Macaca fascicularis Ras-related protein Rap-2 (RAP2A)

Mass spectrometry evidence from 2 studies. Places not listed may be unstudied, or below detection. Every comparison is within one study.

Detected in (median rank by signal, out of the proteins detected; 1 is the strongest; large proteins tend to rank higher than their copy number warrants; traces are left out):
cerebral cortex  rank 1000 of 5300 (1 study)
spinal cord  rank 1300 of 5200 (1 study)

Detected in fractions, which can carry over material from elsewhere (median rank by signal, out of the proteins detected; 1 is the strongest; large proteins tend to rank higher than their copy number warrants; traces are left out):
cerebral cortex, synaptosomes  rank 1300 of 7900 (1 study)